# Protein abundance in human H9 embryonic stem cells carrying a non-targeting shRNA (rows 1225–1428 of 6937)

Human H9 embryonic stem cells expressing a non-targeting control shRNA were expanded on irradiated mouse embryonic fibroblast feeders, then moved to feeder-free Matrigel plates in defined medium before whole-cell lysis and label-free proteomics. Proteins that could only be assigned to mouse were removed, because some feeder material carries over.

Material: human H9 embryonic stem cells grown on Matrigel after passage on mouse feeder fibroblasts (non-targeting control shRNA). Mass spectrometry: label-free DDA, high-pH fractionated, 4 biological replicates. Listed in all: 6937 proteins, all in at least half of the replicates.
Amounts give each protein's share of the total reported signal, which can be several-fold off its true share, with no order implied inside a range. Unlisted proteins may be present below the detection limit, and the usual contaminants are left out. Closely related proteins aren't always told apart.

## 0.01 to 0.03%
AARS2 (Alanine--tRNA ligase, mitochondrial); ACAD9 (Complex I assembly factor ACAD9, mitochondrial); ACOT13 (Acyl-coenzyme A thioesterase 13); ACSL3 (Fatty acid CoA ligase Acsl3); ACTL6A (Actin-like protein 6A); Actr1a (Alpha-centractin); ADD3 (Gamma-adducin); AKR1A1 (Aldo-keto reductase family 1 member A1); ALDH1B1 (Aldehyde dehydrogenase X, mitochondrial); ALDH2 (Aldehyde dehydrogenase, mitochondrial); ALDH6A1 (Methylmalonate-semialdehyde/malonate-semialdehyde dehydrogenase [acylating], mitochondrial).
ANXA2/ANXA2P2 (Annexin A2); Arf6 (ADP-ribosylation factor 6); ARID2 (AT-rich interactive domain-containing protein 2); ARL3 (ADP-ribosylation factor-like protein 3); ARMCX2 (Armadillo repeat-containing X-linked protein 2); ARPC1A (Actin-related protein 2/3 complex subunit 1A); ATF7IP (Activating transcription factor 7-interacting protein 1); ATP5F1A (ATP synthase F(1) complex subunit alpha, mitochondrial); ATP5ME (ATP synthase F(0) complex subunit e, mitochondrial); ATP6V1B2 (V-type proton ATPase subunit B, brain isoform); Bcas2 (Pre-mRNA-splicing factor SPF27).
BOD1L1 (Biorientation of chromosomes in cell division protein 1-like 1); C11orf98 (Uncharacterized protein C11orf98); CARM1 (Histone-arginine methyltransferase CARM1); CCDC6 (Coiled-coil domain-containing protein 6); CCDC86 (Coiled-coil domain-containing protein 86); CDCA8 (Borealin); CDH3 (Cadherin-3); CENPV (Centromere protein V); CIRBP (Cold-inducible RNA-binding protein); CNPY2 (Protein canopy homolog 2); COPS4 (COP9 signalosome complex subunit 4).
COPS5 (COP9 signalosome complex subunit 5); CPVL (Probable serine carboxypeptidase CPVL); CRACD (Capping protein-inhibiting regulator of actin dynamics); CTPS2 (CTP synthase 2); DAG1 (Dystroglycan 1); DECR1 (2,4-dienoyl-CoA reductase [(3E)-enoyl-CoA-producing], mitochondrial); DLAT (Dihydrolipoyllysine-residue acetyltransferase component of pyruvate dehydrogenase complex, mitochondrial); DNAAF5 (Dynein axonemal assembly factor 5); DNAJB1 (DnaJ homolog subfamily B member 1); DNAJC9 (DnaJ homolog subfamily C member 9); EIF3G (Eukaryotic translation initiation factor 3 subunit G).
EIF3M (Eukaryotic translation initiation factor 3 subunit M); ELOC (Elongin-C); ELP1 (Elongator complex protein 1); EPHA1 (Ephrin type-A receptor 1); EPS15L1 (Epidermal growth factor receptor substrate 15-like 1); ERBB2 (Receptor tyrosine-protein kinase erbB-2); ERLIN1 (Erlin-1); ESF1 (ESF1 homolog); EXOSC2 (Exosome complex component RRP4); EXOSC3 (Exosome complex component RRP40); FADS1 (Acyl-CoA (8-3)-desaturase).
FANCD2 (Fanconi anemia group D2 protein); FANCI (Fanconi anemia group I protein); FARSA (Phenylalanine--tRNA ligase alpha subunit); FKBP1A (Peptidyl-prolyl cis-trans isomerase FKBP1A); Fkbp2 (Peptidyl-prolyl cis-trans isomerase FKBP2); FLAD1 (FAD synthase); GALNT7 (N-acetylgalactosaminyltransferase 7); GAP43 (Neuromodulin); GAR1 (H/ACA ribonucleoprotein complex subunit 1); GET3 (ATPase GET3); GHITM (Growth hormone-inducible transmembrane protein).
GOLGA2 (Golgin subfamily A member 2); GRHPR (Glyoxylate reductase/hydroxypyruvate reductase); GRPEL1 (GrpE protein homolog 1, mitochondrial); GSTO1 (Glutathione S-transferase omega-1); GTF3C5 (General transcription factor 3C polypeptide 5); HDHD5 (Haloacid dehalogenase-like hydrolase domain-containing 5); HDLBP (Vigilin); HMOX2 (Heme oxygenase 2); HNRNPUL2 (Heterogeneous nuclear ribonucleoprotein U-like protein 2); INTS1 (Integrator complex subunit 1); IST1 (IST1 homolog).
ITM2C (Integral membrane protein 2C); JMJD1C (Probable JmjC domain-containing histone demethylation protein 2C); KDM3B (Lysine-specific demethylase 3B); KIF22 (Kinesin-like protein KIF22); KIFC1 (Kinesin-like protein KIFC1); LAMA1 (Laminin subunit alpha-1); LAMC1 (Laminin subunit gamma-1); LIMA1 (LIM domain and actin-binding protein 1); Lsm8 (U6 snRNA-associated Sm-like protein LSm8); LYPLA1 (Acyl-protein thioesterase 1); Lypla2 (Acyl-protein thioesterase 2).
MAD1L1 (Mitotic spindle assembly checkpoint protein MAD1); MAGI1 (Membrane-associated guanylate kinase, WW and PDZ domain-containing protein 1); MANF (Mesencephalic astrocyte-derived neurotrophic factor); MAP1S (Microtubule-associated protein 1S); MARCKSL1 (MARCKS-related protein); MFSD10 (Major facilitator superfamily domain-containing protein 10); MGME1 (Mitochondrial genome maintenance exonuclease 1); MLEC (Malectin); MPST (3-mercaptopyruvate sulfurtransferase); MRE11 (Double-strand break repair protein MRE11); MRPL16 (Large ribosomal subunit protein uL16m).
MRPS18A (Large ribosomal subunit protein mL66); MRPS9 (Small ribosomal subunit protein uS9m); MSMO1 (Methylsterol monooxygenase 1); MYO1C (Unconventional myosin-Ic); NCAPH (Condensin complex subunit 2); NDUFA8 (NADH dehydrogenase [ubiquinone] 1 alpha subcomplex subunit 8); NDUFAF7 (Protein arginine methyltransferase NDUFAF7, mitochondrial); NELFA (Negative elongation factor A); NELFB (Negative elongation factor B); NIPBL (Nipped-B-like protein); NOL10 (Nucleolar protein 10).
NOP14 (Nucleolar protein 14); NOP16 (Nucleolar protein 16); NSFL1C (NSFL1 cofactor p47); NTPCR (Cancer-related nucleoside-triphosphatase); NUP155 (Nuclear pore complex protein Nup155); NVL (Nuclear valosin-containing protein-like); NXN (Nucleoredoxin); OGDH (2-oxoglutarate dehydrogenase complex component E1); OSBPL8 (Oxysterol-binding protein-related protein 8); Pafah1b2 (Platelet-activating factor acetylhydrolase IB subunit alpha2); PAK1IP1 (p21-activated protein kinase-interacting protein 1).
PAPOLA (Poly(A) polymerase alpha); PAPSS1 (Bifunctional 3'-phosphoadenosine 5'-phosphosulfate synthase 1); PCMT1 (Protein-L-isoaspartate(D-aspartate) O-methyltransferase); PDXK (Pyridoxal kinase); PEPD (Xaa-Pro dipeptidase); PFDN2 (Prefoldin subunit 2); PGLS (6-phosphogluconolactonase); PGRMC2 (Membrane-associated progesterone receptor component 2); PHC1 (Polyhomeotic-like protein 1); PHF3 (PHD finger protein 3); PHF6 (PHD finger protein 6).
POLA1 (DNA polymerase alpha catalytic subunit); POLDIP2 (Polymerase delta-interacting protein 2); PPP1R7 (Protein phosphatase 1 regulatory subunit 7); Ppp2r2a (Serine/threonine-protein phosphatase 2A 55 kDa regulatory subunit B alpha isoform); PPP5C (Serine/threonine-protein phosphatase 5); PRORP (Mitochondrial ribonuclease P catalytic subunit); PRP4K (Serine/threonine-protein kinase PRP4 homolog); PRXL2A (Peroxiredoxin-like 2A); PSME1 (Proteasome activator complex subunit 1); PTPN1 (Tyrosine-protein phosphatase non-receptor type 1); PTPN13 (Tyrosine-protein phosphatase non-receptor type 13).
PTRH2 (Peptidyl-tRNA hydrolase 2, mitochondrial); RAB18 (Ras-related protein Rab-18); Rab1a (Ras-related protein Rab-1A); RAD50 (DNA repair protein RAD50); RBBP6 (E3 ubiquitin-protein ligase RBBP6); RBM12 (RNA-binding protein 12); RCL1 (RNA 3'-terminal phosphate cyclase-like protein); RFC3 (Replication factor C subunit 3); RHOT2 (Mitochondrial Rho GTPase 2); ROCK1 (Rho-associated protein kinase 1); Rpl10/Rpl10l (Large ribosomal subunit protein uL16).
RPL7L1 (Ribosomal protein uL30-like); RPRD1A (Regulation of nuclear pre-mRNA domain-containing protein 1A); RPS27L (Ribosomal protein eS27-like); RRM2 (Ribonucleoside-diphosphate reductase subunit M2); RRP7A (Ribosomal RNA-processing protein 7 homolog A); SCO1 (Protein SCO1 homolog, mitochondrial); SEC23B (Protein transport protein Sec23B); SEC63 (Translocation protein SEC63 homolog); SH3BGRL (Adapter SH3BGRL); SH3GL1 (Endophilin-A2); SKIC8 (Superkiller complex protein 8).
SLC29A1 (Equilibrative nucleoside transporter 1); SMARCD2 (SWI/SNF-related matrix-associated actin-dependent regulator of chromatin subfamily D member 2); SMS (Spermine synthase); SNAP23 (Synaptosomal-associated protein 23); SNX27 (Sorting nexin-27); SOD1 (Superoxide dismutase [Cu-Zn]); Spcs3 (Signal peptidase complex subunit 3); SPTLC1 (Serine palmitoyltransferase 1); SRCAP (Helicase SRCAP); SRPK1 (SRSF protein kinase 1); STAT1 (Signal transducer and activator of transcription 1-alpha/beta).
STOM (Stomatin); STXBP3 (Syntaxin-binding protein 3); TARS2 (Threonine--tRNA ligase, mitochondrial); TBCD (Tubulin-specific chaperone D); TBCE (Tubulin-specific chaperone E); TDP2 (Tyrosyl-DNA phosphodiesterase 2); TIMM23 (Mitochondrial import inner membrane translocase subunit Tim23); Tm9sf3 (Transmembrane 9 superfamily member 3); Tmed2 (Transmembrane emp24 domain-containing protein 2); TMEM109 (Voltage-gated monoatomic cation channel TMEM109); TMSB4X (Thymosin beta-4).
TMTC3 (Protein O-mannosyl-transferase TMTC3); TPI1 (Triosephosphate isomerase); TTK (Dual specificity protein kinase TTK); TXLNA (Alpha-taxilin); UBAP2 (Ubiquitin-associated protein 2); UBXN7 (UBX domain-containing protein 7); UTP6 (U3 small nucleolar RNA-associated protein 6 homolog); VIRMA (Protein virilizer homolog); VPS29 (Vacuolar protein sorting-associated protein 29); Wdr5 (WD repeat-containing protein 5); Wdr82 (WD repeat-containing protein 82).
WIZ (Protein Wiz); XAB2 (Pre-mRNA-splicing factor SYF1); YWHAB (14-3-3 protein beta/alpha); Ywhag (14-3-3 protein gamma); ZC3H18 (Zinc finger CCCH domain-containing protein 18); ZNF281 (Zinc finger protein 281).